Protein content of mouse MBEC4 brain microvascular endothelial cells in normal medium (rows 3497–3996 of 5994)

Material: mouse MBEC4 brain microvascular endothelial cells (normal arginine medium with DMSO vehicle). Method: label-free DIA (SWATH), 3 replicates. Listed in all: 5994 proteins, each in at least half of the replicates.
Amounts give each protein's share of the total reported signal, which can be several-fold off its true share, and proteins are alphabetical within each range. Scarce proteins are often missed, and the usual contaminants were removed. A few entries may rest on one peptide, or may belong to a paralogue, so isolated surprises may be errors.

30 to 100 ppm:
gene_name	protein_name
Add3	Gamma-adducin
Anapc7	Anaphase-promoting complex subunit 7
Aup1	Lipid droplet-regulating VLDL assembly factor AUP1
Aurkb	Aurora kinase B
Chchd5	Coiled-coil-helix-coiled-coil-helix domain-containing protein 5
Chd1l	Chromodomain-helicase-DNA-binding protein 1-like
Cnot11	CCR4-NOT transcription complex subunit 11
Cnot6	CCR4-NOT transcription complex subunit 6
Cybc1	Cytochrome b-245 chaperone 1
Cyth2	Cytohesin-2
Dab2	Disabled homolog 2
Dph6	Diphthine--ammonia ligase
Ecsit	Evolutionarily conserved signaling intermediate in Toll pathway, mitochondrial
Eno2	Gamma-enolase
Erap1	Endoplasmic reticulum aminopeptidase 1
Fam118b	Protein FAM118B
Fbxo7	F-box only protein 7
Ggh	Gamma-glutamyl hydrolase
Gmppa	Mannose-1-phosphate guanylyltransferase regulatory subunit alpha
Grsf1	G-rich sequence factor 1
Hax1	HCLS1-associated protein X-1
Ints10	Integrator complex subunit 10
Ints2	Integrator complex subunit 2
Ints5	Integrator complex subunit 5
Irgq	Immunity-related GTPase family Q protein
Kif2c	Kinesin-like protein KIF2C
Kin	DNA/RNA-binding protein KIN17
Lhpp	Phospholysine phosphohistidine inorganic pyrophosphate phosphatase
Lrrfip2	Leucine-rich repeat flightless-interacting protein 2
Med23	Mediator of RNA polymerase II transcription subunit 23
Mfsd5	Molybdate-anion transporter
Mrpl13	Large ribosomal subunit protein uL13m
Mrps18b	Small ribosomal subunit protein mS40
Ncdn	Neurochondrin
Orc1	Origin recognition complex subunit 1
Pde4dip	Myomegalin
Ppie	Peptidyl-prolyl cis-trans isomerase E
Ppp1r21	Protein phosphatase 1 regulatory subunit 21
Ppt2	Lysosomal thioesterase PPT2
Q9CWU4	UPF0690 protein C1orf52 homolog
Rab4a	Ras-related protein Rab-4A
Rabl6	Rab-like protein 6
Rad1	Cell cycle checkpoint protein RAD1
Rida	2-iminobutanoate/2-iminopropanoate deaminase
Rmdn3	Regulator of microtubule dynamics protein 3
Scamp2	Secretory carrier-associated membrane protein 2
Sde2	Splicing regulator SDE2
Skic2	Superkiller complex protein 2
Smpdl3b	Acid sphingomyelinase-like phosphodiesterase 3b
Snrnp27	U4/U6.U5 small nuclear ribonucleoprotein 27 kDa protein
Sugp1	SURP and G-patch domain-containing protein 1
Tbc1d1	TBC1 domain family member 1
Tbcc	Tubulin-specific chaperone C
Tbl2	Transducin beta-like protein 2
Tmem168	Transmembrane protein 168
Tmx4	Thioredoxin-related transmembrane protein 4
Tom1l2	TOM1-like protein 2
Tspan6	Tetraspanin-6
Ube2j2	Ubiquitin-conjugating enzyme E2 J2
Ube2q1	Ubiquitin-conjugating enzyme E2 Q1
Ubl7	Ubiquitin-like protein 7
Uck1/Uck2	Uridine-cytidine kinase 1
Usp24	Ubiquitin carboxyl-terminal hydrolase 24
Vma22	Vacuolar ATPase assembly protein VMA22
Vps26c	Vacuolar protein sorting-associated protein 26C
Wdr75	WD repeat-containing protein 75
Zw10	Centromere/kinetochore protein zw10 homolog

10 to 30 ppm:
gene_name	protein
Aagab	Alpha- and gamma-adaptin-binding protein p34
Abcb10	ATP-binding cassette sub-family B member 10, mitochondrial
Acad11	Acyl-CoA dehydrogenase family member 11
Acox1	Peroxisomal acyl-coenzyme A oxidase 1
Acp6	Lysophosphatidic acid phosphatase type 6
Acsf2	Medium-chain acyl-CoA ligase ACSF2, mitochondrial
Actg2	Actin, gamma-enteric smooth muscle
Adat3	Probable inactive tRNA-specific adenosine deaminase-like protein 3
Adi1	Acireductone dioxygenase
Afg1l	AFG1-like ATPase
Agap1	Arf-GAP with GTPase, ANK repeat and PH domain-containing protein 1
Agfg2	Arf-GAP domain and FG repeat-containing protein 2
Agpat4	1-acyl-sn-glycerol-3-phosphate acyltransferase delta
Ahsa2	Activator of 90 kDa heat shock protein ATPase homolog 2
Ajuba	LIM domain-containing protein ajuba
Akap11	A kinase (PRKA) anchor protein 11
Akt2/Akt3/Akt1	RAC-beta serine/threonine-protein kinase
Aldoart2	Fructose-bisphosphate aldolase
Alkbh5	RNA demethylase ALKBH5
Alkbh8	tRNA (carboxymethyluridine(34)-5-O)-methyltransferase ALKBH8
Alx4	Homeobox protein aristaless-like 4
Ammecr1	Nuclear protein AMMECR1
Ankhd1	Ankyrin repeat and KH domain containing 1
Anks1a	Ankyrin repeat and SAM domain-containing protein 1A
Ano6	Anoctamin-6
Antkmt	Adenine nucleotide translocase lysine N-methyltransferase
Ap1s2	AP-1 complex subunit sigma-2
App	Amyloid-beta precursor protein
Arhgap35	Rho GTPase-activating protein 35
Arid1a	AT-rich interactive domain-containing protein 1A
Arl6ip6	ADP-ribosylation factor-like protein 6-interacting protein 6
Armt1	Damage-control phosphatase ARMT1
Arrb2	Beta-arrestin-2
Ascc2	Activating signal cointegrator 1 complex subunit 2
Asf1b	Histone chaperone ASF1B
Aspscr1	Tether containing UBX domain for GLUT4
Ate1	Arginyl-tRNA--protein transferase 1
Atg5	Autophagy protein 5
Atn1	Atrophin-1
Atp6v0c	V-type proton ATPase 16 kDa proteolipid subunit c
Atp7a	Copper-transporting ATPase 1
Atpaf1	ATP synthase mitochondrial F1 complex assembly factor 1
Avl9	Late secretory pathway protein AVL9 homolog
B4gat1	Beta-1,4-glucuronyltransferase 1
Baz1a	Bromodomain adjacent to zinc finger domain protein 1A
Bcas3	BCAS3 microtubule associated cell migration factor
Bccip	BRCA2 and CDKN1A-interacting protein
Bcl10	B-cell lymphoma/leukemia 10
Bcl7c	B-cell CLL/lymphoma 7 protein family member C
Bloc1s4	Biogenesis of lysosome-related organelles complex 1 subunit 4
Bnip2	BCL2/adenovirus E1B 19 kDa protein-interacting protein 2
Bpnt2	Golgi-resident adenosine 3',5'-bisphosphate 3'-phosphatase
Bptf	Bromodomain PHD finger transcription factor
Brk1	Protein BRICK1
Caap1	Caspase activity and apoptosis inhibitor 1
Carmil1	F-actin-uncapping protein LRRC16A
Ccdc127	Coiled-coil domain-containing protein 127
Ccdc134	Coiled-coil domain-containing protein 134
Ccna2	Cyclin-A2
Ccnk	Cyclin-K
Cd44	CD44 antigen
Cda	Cytidine deaminase
Cdc20	Cell division cycle protein 20 homolog
Cdc42ep1	Cdc42 effector protein 1
Cdca7l	Cell division cycle-associated 7-like protein
Cdk5rap3	CDK5 regulatory subunit-associated protein 3
Cdk6	Cyclin-dependent kinase 6
Cdk7	Cyclin-dependent kinase 7
Cebpz	CCAAT/enhancer-binding protein zeta
Cers6	Ceramide synthase 6
Cfap36	Cilia- and flagella-associated protein 36
Chek1	Serine/threonine-protein kinase Chk1
Chmp7	Charged multivesicular body protein 7
Cks1b	Cyclin-dependent kinases regulatory subunit 1
Clec16a	Protein CLEC16A
Clp1	Polyribonucleotide 5'-hydroxyl-kinase Clp1
Cnot8	CCR4-NOT transcription complex subunit 8
Cog1	Conserved oligomeric Golgi complex subunit 1
Cpne2	Copine-2
Creld1	Protein disulfide isomerase Creld1
Csnk1g2/Csnk1g1/Csnk1g3	Casein kinase I isoform gamma-2
Ctc1	CST complex subunit CTC1
Ctcf	Transcriptional repressor CTCF
Cttnbp2nl	CTTNBP2 N-terminal-like protein
Ctu1	Cytoplasmic tRNA 2-thiolation protein 1
Cul7	Cullin-7
Cwc27	Spliceosome-associated protein CWC27 homolog
Dcaf7	DDB1- and CUL4-associated factor 7
Dcp1a	mRNA-decapping enzyme 1A
Dctn5	Dynactin subunit 5
Ddx24	ATP-dependent RNA helicase DDX24
Dennd4c	DENN domain-containing protein 4C
Dgcr8	Microprocessor complex subunit DGCR8
Dhx33	ATP-dependent RNA helicase DHX33
Dhx8	ATP-dependent RNA helicase DHX8
Diaph2	Protein diaphanous homolog 2
Dlgap4	Disks large-associated protein 4
Dnaaf10	Dynein axonemal assembly factor 10
Dnajc19	Mitochondrial import inner membrane translocase subunit TIM14
Dok1	Docking protein 1
Dxo	Decapping and exoribonuclease protein
Ech1	Delta(3,5)-Delta(2,4)-dienoyl-CoA isomerase, mitochondrial
Ect2	Protein ECT2
Eefsec	Selenocysteine-specific elongation factor
Eif2d	Eukaryotic translation initiation factor 2D
Eif4g3	Eukaryotic translation initiation factor 4 gamma 3
Ell	RNA polymerase II elongation factor ELL
Elovl1	Very long chain fatty acid elongase 1
Elp5	Elongator complex protein 5
Emc10	ER membrane protein complex subunit 10
Eme2	Structure-specific endonuclease subunit EME2
Eml3	Echinoderm microtubule-associated protein-like 3
Emp3	Epithelial membrane protein 3
Enpp4	Bis(5'-adenosyl)-triphosphatase enpp4
Entpd5	Ectonucleoside triphosphate diphosphohydrolase 5
Epdr1	Mammalian ependymin-related protein 1
Eral1	GTPase Era, mitochondrial
Ergic3	Endoplasmic reticulum-Golgi intermediate compartment protein 3
Exoc3	Exocyst complex component 3
Exoc6b	Exocyst complex component 6B
Exoc8	Exocyst complex component 8
Fam114a2	Protein FAM114A2
Fblim1	Filamin-binding LIM protein 1
Fbxl15	F-box/LRR-repeat protein 15
Fbxw8	F-box/WD repeat-containing protein 8
Fcho2	F-BAR domain only protein 2
Fdxr	NADPH:adrenodoxin oxidoreductase, mitochondrial
Fez2	Fasciculation and elongation protein zeta-2
Fhl2	Four and a half LIM domains protein 2
Filip1l	Filamin A-interacting protein 1-like
Fkbp7	Peptidyl-prolyl cis-trans isomerase FKBP7
Fmnl2/Fmnl3	Formin-like protein 2
Foxk1	Forkhead box protein K1
Fyttd1	UAP56-interacting factor
Gabpb2	GA-binding protein subunit beta-2
Gadd45gip1	Large ribosomal subunit protein mL64
Gatc	Glutamyl-tRNA(Gln) amidotransferase subunit C, mitochondrial
Gbe1	1,4-alpha-glucan-branching enzyme
Gemin7	Gem-associated protein 7
Ggcx	Vitamin K-dependent gamma-carboxylase
Git2/Git1	ARF GTPase-activating protein GIT2
Gnpda2	Glucosamine-6-phosphate deaminase 2
Golga3	Golgin subfamily A member 3
Golph3	Golgi phosphoprotein 3
Gpatch8	G patch domain-containing protein 8
Gprc5a	Retinoic acid-induced protein 3
Gpx8	Probable glutathione peroxidase 8
Gsdme	Gasdermin-E
Gstm6	Glutathione S-transferase Mu 6
Gstz1	Maleylacetoacetate isomerase
Gtf2e1	General transcription factor IIE subunit 1
Haus6	HAUS augmin-like complex, subunit 6
Hdac6	Protein deacetylase HDAC6
Heatr5b	HEAT repeat-containing protein 5B
Hectd1	E3 ubiquitin-protein ligase HECTD1
Helz2	3'-5' exoribonuclease HELZ2
Hemk2	Methyltransferase HEMK2
Hikeshi	Protein Hikeshi
Hirip3	HIRA-interacting protein 3
Hmces	Abasic site processing protein HMCES
Hsdl1	Inactive hydroxysteroid dehydrogenase-like protein 1
Iah1	Isoamyl acetate-hydrolyzing esterase 1 homolog
Ifi30	Gamma-interferon-inducible lysosomal thiol reductase
Ikbip	Inhibitor of nuclear factor kappa-B kinase-interacting protein
Incenp	Inner centromere protein
Inpp1	Inositol polyphosphate 1-phosphatase
Ints14	Integrator complex subunit 14
Ints7	Integrator complex subunit 7
Ints8	Integrator complex subunit 8
Iqgap3	IQ motif containing GTPase activating protein 3
Irf2bp2	Interferon regulatory factor 2-binding protein 2
Itch	E3 ubiquitin-protein ligase Itchy
Jmjd6	Bifunctional arginine demethylase and lysyl-hydroxylase JMJD6
Jup	Junction plakoglobin
Kctd10	BTB/POZ domain-containing adapter for CUL3-mediated RhoA degradation protein 3
Kdm3b	Lysine-specific demethylase 3B
Kif1b	Kinesin-like protein KIF1B
Kif22	Kinesin-like protein KIF22
Kri1	Protein KRI1 homolog
L2hgdh	L-2-hydroxyglutarate dehydrogenase, mitochondrial
Lamb2	Laminin subunit beta-2
Lars2	Probable leucine--tRNA ligase, mitochondrial
Lclat1	Lysocardiolipin acyltransferase 1
Lcmt1	Leucine carboxyl methyltransferase 1
Lcmt2	tRNA wybutosine-synthesizing protein 4
Ldah	Lipid droplet-associated hydrolase
Llgl1	Lethal(2) giant larvae protein homolog 1
Llph	Protein LLP homolog
Lmo7	LIM domain only 7
Lonp2	Lon protease homolog 2, peroxisomal
Lrba	Lipopolysaccharide-responsive and beige-like anchor protein
Lrrc20	Leucine-rich repeat-containing protein 20
Lrrc41	Leucine-rich repeat-containing protein 41
Lrrc57	Leucine-rich repeat-containing protein 57
Lrrc8c	Volume-regulated anion channel subunit LRRC8C
Ltbp3	Latent-transforming growth factor beta-binding protein 3
Ly75	Lymphocyte antigen 75
Macrod1	ADP-ribose glycohydrolase MACROD1
Maged1	Melanoma-associated antigen D1
Map1a	Microtubule-associated protein 1A
Map3k4	Mitogen-activated protein kinase kinase kinase 4
Mboat7	Membrane-bound acylglycerophosphatidylinositol O-acyltransferase MBOAT7
Mcoln3	Mucolipin-3
Med15	Mediator of RNA polymerase II transcription subunit 15
Med9	Mediator of RNA polymerase II transcription subunit 9
Mex3b/Mex3c/Mex3d	RNA-binding protein MEX3B
Mindy1	Ubiquitin carboxyl-terminal hydrolase MINDY-1
Minpp1	Multiple inositol polyphosphate phosphatase 1
Mios	GATOR2 complex protein MIOS
Mmaa	Methylmalonic aciduria type A homolog, mitochondrial
Mocs2	Molybdopterin synthase catalytic subunit
Mphosph10	U3 small nucleolar ribonucleoprotein protein MPP10
Mrpl23	Large ribosomal subunit protein uL23m
Mrps18a	Large ribosomal subunit protein mL66
Mrps33	Small ribosomal subunit protein mS33
Msi2/Msi1	RNA-binding protein Musashi homolog 2
mt-Nd3	NADH-ubiquinone oxidoreductase chain 3
Mtmr12	Myotubularin-related protein 12
Mtnd5	NADH-ubiquinone oxidoreductase chain 5
Myo1d	Unconventional myosin-Id
Myo6	Unconventional myosin-VI
Naa40	N-alpha-acetyltransferase 40
Nab2	NGFI-A-binding protein 2
Ncor2	Nuclear receptor corepressor 2
Ncs1	Neuronal calcium sensor 1
Nedd1	Protein NEDD1
Nelfcd	Negative elongation factor D
Nfxl1	Nuclear transcription factor, X-box binding-like 1
Nhlrc3	NHL repeat-containing protein 3
Nkap	NF-kappa-B-activating protein
Nkrf	NF-kappa-B-repressing factor
Nktr	NK-tumor recognition protein
Noa1	Nitric oxide-associated protein 1
Nol8	Nucleolar protein 8
Nsd2	Histone-lysine N-methyltransferase NSD2
Nsun5	28S rRNA (cytosine-C(5))-methyltransferase
Nt5c3b	7-methylguanosine phosphate-specific 5'-nucleotidase
Ntmt1	N-terminal Xaa-Pro-Lys N-methyltransferase 1
Nudt16l1	Tudor-interacting repair regulator protein
Nudt19	Acyl-coenzyme A diphosphatase NUDT19
Nufip2	FMR1-interacting protein NUFIP2
Numbl	Numb-like protein
Nxn	Nucleoredoxin
Ocrl	Inositol polyphosphate 5-phosphatase OCRL
Opa3	Optic atrophy 3 protein homolog
Orc2	Origin recognition complex subunit 2
Orc3	Origin recognition complex subunit 3
Orc4	Origin recognition complex subunit 4
Otud6b	Deubiquitinase OTUD6B
Oxa1l	Mitochondrial inner membrane protein OXA1L
Pacs1	Phosphofurin acidic cluster sorting protein 1
Paip2	Polyadenylate-binding protein-interacting protein 2
Pak4	Serine/threonine-protein kinase PAK 4
Pald1	Paladin
Pard6g/Pard6b/Pard6a	Partitioning defective 6 homolog gamma
Parl	Presenilin-associated rhomboid-like protein, mitochondrial
Parn	Poly(A)-specific ribonuclease PARN
Pcid2	PCI domain-containing protein 2
Pcnt	Pericentrin
Pdcl	Phosducin-like protein
Phactr4	Phosphatase and actin regulator 4
Phf23	PHD finger protein 23
Pi4ka	Phosphatidylinositol 4-kinase alpha
Pigk	GPI-anchor transamidase
Pigu	GPI-anchor transamidase component PIGU
Pik3c2a	Phosphatidylinositol 4-phosphate 3-kinase C2 domain-containing subunit alpha
Pinx1	PIN2/TERF1-interacting telomerase inhibitor 1
Plcd3	1-phosphatidylinositol 4,5-bisphosphate phosphodiesterase delta-3
Plcg1	1-phosphatidylinositol 4,5-bisphosphate phosphodiesterase gamma-1
Plekhf2	Pleckstrin homology domain-containing family F member 2
Plscr3	Phospholipid scramblase 3
Pnpla2	Patatin-like phospholipase domain-containing protein 2
Pogz	Pogo transposable element with ZNF domain
Pold3	DNA polymerase delta subunit 3
Polr1g	DNA-directed RNA polymerase I subunit RPA34
Pom121	Nuclear envelope pore membrane protein POM 121
Ppcdc	Phosphopantothenoylcysteine decarboxylase
Ppfia1	Ppfia1 protein
Ppil2	RING-type E3 ubiquitin-protein ligase PPIL2
Ppp1r1b	Protein phosphatase 1 regulatory subunit 1B
Ppp2r2d	Serine/threonine-protein phosphatase 2A 55 kDa regulatory subunit B delta isoform
Ppp2r5e	Serine/threonine-protein phosphatase 2A 56 kDa regulatory subunit epsilon isoform
Prkd3/Prkd1	Serine/threonine-protein kinase D3
Prrc2b	Protein PRRC2B
Pten	Phosphatidylinositol 3,4,5-trisphosphate 3-phosphatase and dual-specificity protein phosphatase PTEN
Ptgs2	Prostaglandin G/H synthase 2
Ptpmt1	Phosphatidylglycerophosphatase and protein-tyrosine phosphatase 1
Ptpn12	Tyrosine-protein phosphatase non-receptor type 12
Ptpn9	Tyrosine-protein phosphatase non-receptor type 9
Ptpra	Receptor-type tyrosine-protein phosphatase alpha
Pus10	tRNA pseudouridine synthase Pus10
Q80WR5	UPF0688 protein C1orf174 homolog
Q80X32	UPF0461 protein C5orf24 homolog
Q9D937	Uncharacterized protein C11orf98 homolog
Rab11fip5	Rab11 family-interacting protein 5
Rab27a	Ras-related protein Rab-27A
Rab35	Ras-related protein Rab-35
Rab5b	Ras-related protein Rab-5B
Rabep2	Rab GTPase-binding effector protein 2
Rad51	DNA repair protein RAD51 homolog 1
Rad51ap1	RAD51-associated protein 1
Ralgapb	Ral GTPase-activating protein subunit beta
Ramac	RNA guanine-N7 methyltransferase activating subunit
Raph1	Ras association (RalGDS/AF-6) and pleckstrin homology domains 1
Rbm19	Probable RNA-binding protein 19
Reps1	RalBP1-associated Eps domain-containing protein 1
Rgs10	Regulator of G-protein signaling 10
Rhobtb2/Rhobtb1	Rho-related BTB domain-containing protein 2
Rhod	Rho-related GTP-binding protein RhoD
Rictor	Rapamycin-insensitive companion of mTOR
Rigi	Antiviral innate immune response receptor RIG-I
Ring1	E3 ubiquitin-protein ligase RING1
Rint1	RAD50-interacting protein 1
Rnf113a2	Ring finger protein 113A2
Rnf2	E3 ubiquitin-protein ligase RING2
Rock1	Rho-associated protein kinase 1
Rpf1	Ribosome production factor 1
Rpp25l	Ribonuclease P protein subunit p25-like protein
Sardh	Sarcosine dehydrogenase, mitochondrial
Scrn2	Secernin-2
Sdc1	Syndecan-1
Sec24a	Protein transport protein Sec24A
Serhl	Serine hydrolase-like protein
Serpinb6c	Serine (or cysteine) peptidase inhibitor, clade B, member 6c
Sh2b1	SH2B adapter protein 1
Sh3bp1	SH3 domain-binding protein 1
Sirpa	Tyrosine-protein phosphatase non-receptor type substrate 1
Ska3	SKA complex subunit 3
Skic3	Superkiller complex protein 3
Slain2	SLAIN motif-containing protein 2
Slc12a9	Solute carrier family 12 member 9
Slc25a22	Mitochondrial glutamate carrier 1
Slc31a1	High affinity copper uptake protein 1
Slc35e1	Solute carrier family 35 member E1
Slc38a1	Sodium-coupled neutral amino acid symporter 1
Slc38a7	Sodium-coupled neutral amino acid transporter 7
Slc49a4	Solute carrier family 49 member 4
Slirp	SRA stem-loop-interacting RNA-binding protein, mitochondrial
Smg8	Nonsense-mediated mRNA decay factor SMG8
Smug1	Single-strand selective monofunctional uracil DNA glycosylase
Smyd3	Histone-lysine N-methyltransferase SMYD3
Snapin	SNARE-associated protein Snapin
Snx17	Sorting nexin-17
Sp1	Transcription factor Sp1
Sp3	Transcription factor Sp3
Spast	Spastin
Spats2	Spermatogenesis-associated serine-rich protein 2
Srd5a3	Polyprenal reductase
Srek1	Splicing regulatory glutamine/lysine-rich protein 1
Stim2	Stromal interaction molecule 2
Stk10	Serine/threonine-protein kinase 10
Stx5	Syntaxin-5
Stx8	Syntaxin-8
Surf2	Surfeit locus protein 2
Suz12	Polycomb protein Suz12
Synj2bp	Synaptojanin-2-binding protein
Tacc3	Transforming acidic coiled-coil-containing protein 3
Taf10	Transcription initiation factor TFIID subunit 10
Tapt1	Transmembrane anterior posterior transformation protein 1
Tbc1d17	TBC1 domain family member 17
Tbc1d5	TBC1 domain family member 5
Tbc1d9b	TBC1 domain family member 9B
Tcf25	Ribosome quality control complex subunit TCF25
Tdg	G/T mismatch-specific thymine DNA glycosylase
Tead1/Tead3	Transcriptional enhancer factor TEF-1
Terf2ip	Telomeric repeat-binding factor 2-interacting protein 1
Tex10	Testis-expressed protein 10
Tfam	Transcription factor A, mitochondrial
Tfb1m	Dimethyladenosine transferase 1, mitochondrial
Tfe3	Transcription factor E3
Tgs1	Trimethylguanosine synthase
Thada	tRNA (32-2'-O)-methyltransferase regulator THADA
Timm22	Mitochondrial import inner membrane translocase subunit Tim22
Tmbim6	Bax inhibitor 1
Tmem115	Transmembrane protein 115
Tmem9b	Transmembrane protein 9B
Toe1	Target of EGR1 protein 1
Tor1a	Torsin-1A
Tor2a	Torsin-2A
Tox4	TOX high mobility group box family member 4
Trappc2l	Trafficking protein particle complex subunit 2-like protein
Trim16	Tripartite motif-containing protein 16
Trim23	E3 ubiquitin-protein ligase TRIM23
Trim3	Tripartite motif-containing protein 3
Trip4	Activating signal cointegrator 1
Trmt10a	tRNA methyltransferase 10 homolog A
Trmt61a	tRNA (adenine(58)-N(1))-methyltransferase catalytic subunit TRMT61A
Tsen15	tRNA-splicing endonuclease subunit Sen15
Ttc4	Tetratricopeptide repeat protein 4
Ttf2	Transcription termination factor 2
Tubgcp6	Gamma-tubulin complex component 6
Txndc15	Thioredoxin domain-containing protein 15
Txnip	Thioredoxin-interacting protein
Ubac2	Ubiquitin-associated domain-containing protein 2
Ubap1	Ubiquitin-associated protein 1
Ube2c	Ubiquitin-conjugating enzyme E2 C
Ube2j1	Ubiquitin-conjugating enzyme E2 J1
Ube4a	Ubiquitin conjugation factor E4 A
Uggt2	UDP-glucose glycoprotein glucosyltransferase 2
Upf2	Regulator of nonsense transcripts 2
Uprt	Uracil phosphoribosyltransferase homolog
Uqcr11	Cytochrome b-c1 complex subunit 10
Urb1	Nucleolar pre-ribosomal-associated protein 1
Uri1	Unconventional prefoldin RPB5 interactor
Usp8	Ubiquitin carboxyl-terminal hydrolase 8
Utp3	Something about silencing protein 10
Utp6	U3 small nucleolar RNA-associated protein 6 homolog
Uvrag	UV radiation resistance-associated protein
Vezf1	Vascular endothelial zinc finger 1
Vps11	Vacuolar protein sorting-associated protein 11 homolog
Vps16	Vacuolar protein sorting-associated protein 16 homolog
Vps28	Vacuolar protein sorting-associated protein 28 homolog
Vps39	Vam6/Vps39-like protein
Vwa8	von Willebrand factor A domain-containing protein 8
Wdr44	WD repeat-containing protein 44
Wdr54	WD repeat-containing protein 54
Wdr55	WD repeat-containing protein 55
Wdr89	WD repeat-containing protein 89
Wipf1	WAS/WASL-interacting protein family member 1
Wipf2	WAS/WASL-interacting protein family member 2
Wipi1	WD repeat domain phosphoinositide-interacting protein 1
Ythdc1	YTH domain-containing protein 1
Zbtb45	Zinc finger and BTB domain-containing protein 45
Zbtb8os	Protein archease
Zbtb9	Zinc finger and BTB domain-containing protein 9
Zc3h4	Zinc finger CCCH domain-containing protein 4
Zfx	Zinc finger X-chromosomal protein
Znf280c	Zinc finger protein 280C
Znf428	Zinc finger protein 428
Znf512	Zinc finger protein 512
Znf638	Zinc finger protein 638
Znfx1	NFX1-type zinc finger-containing protein 1
Znhit6	Box C/D snoRNA protein 1